== Homo sapiens TM4SF18 (Transmembrane 4 L6 family member 18) [Q96CE8] ==

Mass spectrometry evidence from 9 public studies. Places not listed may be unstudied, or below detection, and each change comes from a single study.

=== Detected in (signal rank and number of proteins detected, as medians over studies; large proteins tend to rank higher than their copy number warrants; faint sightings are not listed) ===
- EA.hy926 cells  #3200 of 7900 (2 studies, 2400 to 4000)
- liver sinusoidal endothelial cells  #3400 of 6800 (1 study)
- MIA PaCa-2 cells  #3900 of 6800 (3 studies, 3300 to 4000)

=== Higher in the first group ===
- gefitinib-resistant HCC827/GR vs parental HCC827 — human HCC827 lung adenocarcinoma cells — 2.1-fold (n=3)

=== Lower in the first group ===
- JPH203 vs untreated — human MIA PaCa-2 pancreatic cancer cells — 1.4-fold (n=3)

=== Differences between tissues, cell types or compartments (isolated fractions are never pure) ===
- late vs early endosomes, infected without amphotericin B — Homo sapiens A549 cells — 2-fold lower (n=3)
- immortalized HCMEC/D3 cells vs primary HBMVEC — Homo sapiens — 57-fold lower (n=3)